Oryza sativa LOC_Os12g05050 – Os12g0145100 protein

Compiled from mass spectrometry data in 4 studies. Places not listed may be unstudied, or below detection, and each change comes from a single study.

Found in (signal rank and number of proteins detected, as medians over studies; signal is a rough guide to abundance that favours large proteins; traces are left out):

  leaf (Oryza sativa with Magnaporthe oryzae)	no. 280 of 2300 (1 study)
  leaf	no. 1200 of 4500 (2 studies, 480 to 1800)
  shoot (Oryza sativa with Rhizoctonia solani)	no. 1500 of 4300 (1 study)
  shoot	no. 1600 of 4300 (1 study)
  seedling	no. 2500 of 4200 (1 study)